**Zea mays P80608 Cysteine synthase**

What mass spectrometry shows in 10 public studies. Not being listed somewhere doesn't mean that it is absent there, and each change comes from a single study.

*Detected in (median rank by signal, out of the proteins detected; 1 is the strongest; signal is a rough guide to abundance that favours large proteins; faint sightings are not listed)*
  root (Zea mays with Herbaspirillum seropedicae); rank 72 of 1000 (1 study)
  callus; rank 150 of 1400 (1 study)
  leaf; rank 180 of 1400 (2 studies, 140 to 220)
  root; rank 160 of 990 (3 studies, 44 to 600)
  leaf (Zea mays with Bipolaris maydis); rank 440 of 680 (1 study)
  embryo; rank 940 of 1700 (1 study)

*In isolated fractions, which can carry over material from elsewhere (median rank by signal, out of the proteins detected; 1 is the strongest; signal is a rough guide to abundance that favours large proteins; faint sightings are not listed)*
  leaf, depleted of abundant proteins; rank 130 of 2100 (1 study)
  root apoplast, apoplastic fluid; rank 190 of 1200 (1 study)
  root, soluble fraction; rank 230 of 1100 (1 study)

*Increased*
  callus induced from immature embryo (one month) vs immature embryo — callus induced in culture from immature zygotic embryos of maize Tuxpeño VS-535 vs immature zygotic embryos of maize Tuxpeño VS-535 — 7.4× (n=3)
  callus induced from mature embryo (one month) vs mature embryo — callus induced in culture from mature zygotic embryos of maize Tuxpeño VS-535 vs mature zygotic embryos of maize Tuxpeño VS-535 — 2.5× (n=3)
  mature embryo vs immature embryo — mature zygotic embryos of maize Tuxpeño VS-535 vs immature zygotic embryos of maize Tuxpeño VS-535 — 2.2× (n=3)
  Herbaspirillum seropedicae HRC54 inoculation vs uninoculated — roots of maize seedlings (var. Dekalb 7815) grown in CaCl2 solution — 2.6× (n=3)